## Gluconic acid (entries 1 to 208 of 417)

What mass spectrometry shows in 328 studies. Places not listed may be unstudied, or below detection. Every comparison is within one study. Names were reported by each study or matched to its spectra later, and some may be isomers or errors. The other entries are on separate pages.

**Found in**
- blood plasma (Homo sapiens) — 31 studies
- blood serum (Mus musculus) — 21 studies
- liver (Mus musculus) — 20 studies
- blood serum (Homo sapiens) — 16 studies
- infected red blood cells (Plasmodium falciparum with Homo sapiens) — 11 studies
- urine (Homo sapiens) — 10 studies
- blood plasma (Mus musculus) — 8 studies
- heart (Mus musculus) — 7 studies
- lung (Mus musculus) — 5 studies
- cecal contents (Mus musculus) — 5 studies
- cultured cells (Escherichia coli) — 4 studies
- cerebrospinal fluid (Homo sapiens) — 4 studies
- liver (Homo sapiens) — 4 studies
- feces (Homo sapiens) — 4 studies
- feces (Mus musculus) — 4 studies
- blood plasma (Rattus norvegicus) — 4 studies
- skeletal muscle (Bos taurus) — 3 studies
- red blood cells (Homo sapiens) — 3 studies
- leaf (Lactuca sativa) — 3 studies
- skeletal muscle (Mus musculus) — 3 studies
- CD8 T cells (Mus musculus) — 3 studies
- kidney (Mus musculus) — 3 studies
- urine (Mus musculus) — 3 studies
- gastrocnemius muscle (Mus musculus) — 3 studies
- cultured cells (Saccharomyces cerevisiae) — 3 studies
- leaf (Arabidopsis thaliana) — 2 studies
- root (Arabidopsis thaliana) — 2 studies
- L1 larva (Caenorhabditis elegans) — 2 studies
- saliva (Homo sapiens) — 2 studies
- cerebellum (Homo sapiens) — 2 studies
- HEK293 cells (Homo sapiens) — 2 studies
- embryo (Hordeum vulgare) — 2 studies
- bone marrow-derived macrophages (Mus musculus) — 2 studies
- cecal contents (Mus musculus with Clostridium sporogenes) — 2 studies
- feces (Mus musculus with Clostridium sporogenes) — 2 studies
- cecum (Mus musculus) — 2 studies
- frontal cortex (Mus musculus) — 2 studies
- leaf (Oryza sativa) — 2 studies
- hippocampus (Rattus norvegicus) — 2 studies
- liver (Rattus norvegicus) — 2 studies
- right ventricle (Rattus norvegicus) — 2 studies
- lung (Rattus norvegicus) — 2 studies
- leaf (Zea mays) — 2 studies
- sea ice (microbial community) — 2 studies
- cultured cells (Acinetobacter johnsonii) — 1 study
- cultured cells (Acinetobacter radioresistens) — 1 study
- eggs (Aedes albopictus) — 1 study
- bulb (Allium sativum) — 1 study
- shoot (Arabidopsis thaliana) — 1 study
- inflorescence (Arabidopsis thaliana) — 1 study
- cultured cells (Auxenochlorella protothecoides) — 1 study
- cultured cells (Beauveria bassiana) — 1 study
- edible part (Beta vulgaris) — 1 study
- blood serum (Bos indicus) — 1 study
- blood plasma (Bos taurus) — 1 study
- uterine fluid (Bos taurus) — 1 study
- hypocotyl explant (Brassica napus) — 1 study
- root (Brassica napus with Plasmodiophora brassicae) — 1 study
- leaf (Brassica nigra) — 1 study
- cultured cells (Breviolum minutum) — 1 study
- cultured cells (Candida albicans) — 1 study
- duodenum (Canis lupus familiaris) — 1 study
- ileum (Canis lupus familiaris) — 1 study
- colon (Canis lupus familiaris) — 1 study
- rectum (Canis lupus familiaris) — 1 study
- MDCK cells (Canis lupus familiaris) — 1 study
- blood plasma (Canis lupus familiaris) — 1 study
- feces (Canis lupus familiaris) — 1 study
- blood plasma (Capra hircus) — 1 study
- milk (Capra hircus) — 1 study
- edible part (Capsicum annuum) — 1 study
- mother bulb (Corydalis yanhusuo) — 1 study
- son bulb (Corydalis yanhusuo) — 1 study
- CHO cells (Cricetulus griseus) — 1 study
- cultured cells (Cryptococcus neoformans) — 1 study
- larva (Danio rerio) — 1 study
- brain (Danio rerio) — 1 study
- eye (Danio rerio) — 1 study
- fin (Danio rerio) — 1 study
- heart (Danio rerio) — 1 study
- intestine (Danio rerio) — 1 study
- liver (Danio rerio) — 1 study
- muscle (Danio rerio) — 1 study
- blood serum (Danio rerio) — 1 study
- edible part (Daucus carota) — 1 study
- whole body (Drosophila melanogaster) — 1 study
- head (Drosophila melanogaster) — 1 study
- larva (Drosophila melanogaster) — 1 study
- fruit (Eriobotrya japonica) — 1 study
- feces (Felis catus) — 1 study
- edible part (Fragaria x ananassa) — 1 study
- fruit (Fragaria x ananassa) — 1 study
- edible part (Glycine max) — 1 study
- cultured cells (Haemophilus influenzae) — 1 study
- latex (Hevea brasiliensis) — 1 study
- pancreas (Homo sapiens) — 1 study
- keratinocytes (Homo sapiens) — 1 study
- melanoma cells (Homo sapiens) — 1 study
- sputum (Homo sapiens) — 1 study
- pluripotent stem cells (Homo sapiens) — 1 study
- induced neurons (Homo sapiens) — 1 study
- prostate (Homo sapiens) — 1 study
- pancreatic cyst fluid (Homo sapiens) — 1 study
- skeletal muscle (Homo sapiens) — 1 study
- muscle (Homo sapiens) — 1 study
- PC-3 cells (Homo sapiens) — 1 study
- cord blood plasma (Homo sapiens) — 1 study
- K562 cells (Homo sapiens) — 1 study
- breast milk (Homo sapiens) — 1 study
- HTR-8/SVneo cells (Homo sapiens) — 1 study
- blood serum (Homo sapiens with Plasmodium falciparum) — 1 study
- feces (Homo sapiens with microbial community) — 1 study
- blood platelets (Homo sapiens) — 1 study
- HT-1080 cells (Homo sapiens) — 1 study
- xenograft tumor (Homo sapiens with Mus musculus) — 1 study
- HK-2 cells (Homo sapiens) — 1 study
- 786-O cells (Homo sapiens) — 1 study
- 786-M1A cells (Homo sapiens) — 1 study
- 786-M2A cells (Homo sapiens) — 1 study
- HOG cells (Homo sapiens) — 1 study
- brain organoids (Homo sapiens) — 1 study
- neutrophils (Homo sapiens) — 1 study
- fallopian tube epithelial cells (Homo sapiens) — 1 study
- ovarian cancer cells (Homo sapiens) — 1 study
- A549 cells (Homo sapiens) — 1 study
- A549 cells (Homo sapiens with Rickettsia parkeri) — 1 study
- inferior temporal gyrus (Homo sapiens) — 1 study
- colorectal cancer cells (Homo sapiens) — 1 study
- rectal tumor (Homo sapiens) — 1 study
- primary tumor (Homo sapiens) — 1 study
- metastatic tumor (Homo sapiens) — 1 study
- JHOC-5 cells (Homo sapiens) — 1 study
- skin-derived cells (Homo sapiens) — 1 study
- lymphoblastoid cells (Homo sapiens) — 1 study
- MIA PaCa-2 cells (Homo sapiens) — 1 study
- red blood cells (Homo sapiens with Plasmodium falciparum) — 1 study
- CAR-T cells (Homo sapiens) — 1 study
- SEM cells (Homo sapiens) — 1 study
- HEK293T cells (Homo sapiens) — 1 study
- MDA-MB-231 cells (Homo sapiens) — 1 study
- IMR-90 cells (Homo sapiens) — 1 study
- A-498 cells (Homo sapiens) — 1 study
- UMRC-2 cells (Homo sapiens) — 1 study
- UMRC-6 cells (Homo sapiens) — 1 study
- clear cell renal cell carcinoma (Homo sapiens) — 1 study
- kidney (Homo sapiens) — 1 study
- cerebral cortex (Homo sapiens) — 1 study
- lymphoblastoid cell lines (Homo sapiens) — 1 study
- neural progenitor cells (Homo sapiens) — 1 study
- iPSC-derived forebrain neurons (Homo sapiens) — 1 study
- iPSC-derived forebrain excitatory neurons (Homo sapiens) — 1 study
- glioma stem cells (Homo sapiens) — 1 study
- edible part (Lactuca sativa) — 1 study
- seed (Lens culinaris) — 1 study
- blood plasma (Macaca mulatta) — 1 study
- fruit (Malus domestica) — 1 study
- juvenile (Metacarcinus magister) — 1 study
- blood plasma (Mirounga angustirostris) — 1 study
- cultured cells (Mortierella alpina) — 1 study
- gut (Mus musculus) — 1 study
- epididymal white adipose tissue (Mus musculus) — 1 study
- feces (Mus musculus with Bacteroides acidifaciens) — 1 study
- glioblastoma neurospheres (Mus musculus) — 1 study
- placenta (Mus musculus) — 1 study
- RAW264.7 cells (Mus musculus) — 1 study
- RAW264.7 cells (Mus musculus with murine norovirus 1) — 1 study
- cecal contents (Mus musculus with Clostridioides difficile) — 1 study
- blood serum (Mus musculus with Pseudomonas aeruginosa) — 1 study
- C2C12 myoblasts (Mus musculus) — 1 study
- kidney cortex (Mus musculus) — 1 study
- quadriceps muscle (Mus musculus) — 1 study
- small intestine contents (Mus musculus) — 1 study
- cecal contents (Mus musculus with Bacteroides thetaiotaomicron with Clostridium sporogenes with Escherichia coli) — 1 study
- cecal contents (Mus musculus with Bacteroides thetaiotaomicron with Clostridium sporogenes with Escherichia coli with Clostridioides difficile) — 1 study
- cecal contents (Mus musculus with Bacteroides thetaiotaomicron) — 1 study
- cecal contents (Mus musculus with Anaerostipes sp.) — 1 study
- cecal contents (Mus musculus with Citrobacter portucalensis) — 1 study
- feces (Mus musculus with Bacteroides thetaiotaomicron) — 1 study
- feces (Mus musculus with Anaerostipes sp.) — 1 study
- feces (Mus musculus with Citrobacter portucalensis) — 1 study
- blood serum (Mus musculus with Bacteroides thetaiotaomicron with Collinsella aerofaciens with Eubacterium rectale with Parabacteroides distasonis with Edwardsiella tarda) — 1 study
- blood serum (Mus musculus with Bacteroides thetaiotaomicron with Collinsella aerofaciens with Eubacterium rectale with Parabacteroides distasonis with Edwardsiella tarda with Clostridium sporogenes) — 1 study
- blood serum (Mus musculus with Bacteroides thetaiotaomicron) — 1 study
- blood serum (Mus musculus with Clostridium sporogenes) — 1 study
- blood serum (Mus musculus with Citrobacter portucalensis) — 1 study
- urine (Mus musculus with Bacteroides thetaiotaomicron with Collinsella aerofaciens with Eubacterium rectale with Parabacteroides distasonis with Edwardsiella tarda) — 1 study
- urine (Mus musculus with Bacteroides thetaiotaomicron with Collinsella aerofaciens with Eubacterium rectale with Parabacteroides distasonis with Edwardsiella tarda with Clostridium sporogenes) — 1 study
- urine (Mus musculus with Bacteroides thetaiotaomicron) — 1 study
- urine (Mus musculus with Clostridium sporogenes) — 1 study
- urine (Mus musculus with Anaerostipes sp.) — 1 study
- urine (Mus musculus with Citrobacter portucalensis) — 1 study
- blood plasma (Mus musculus with Plasmodium chabaudi) — 1 study
- podocytes (Mus musculus) — 1 study
- retina (Mus musculus) — 1 study
- retinal pigment epithelium (Mus musculus) — 1 study
- CD4+ T cells (Mus musculus) — 1 study
- stress erythroid progenitors (Mus musculus) — 1 study
- cecum (Mus musculus with Escherichia coli) — 1 study
- hematopoietic stem and progenitor cells (Mus musculus) — 1 study
- cecum (Mus musculus with microbial community) — 1 study
- cerebrospinal fluid (Mus musculus) — 1 study
- kidney epithelial cells (Mus musculus) — 1 study
- heart ventricle (Mus musculus) — 1 study
- subcutaneous adipose tissue (Mus musculus) — 1 study
- cerebral cortex (Mus musculus) — 1 study
- mesenchymal stem cells (Mus musculus) — 1 study
- macrophages (Mus musculus) — 1 study
- dorsal root ganglion (Mus musculus) — 1 study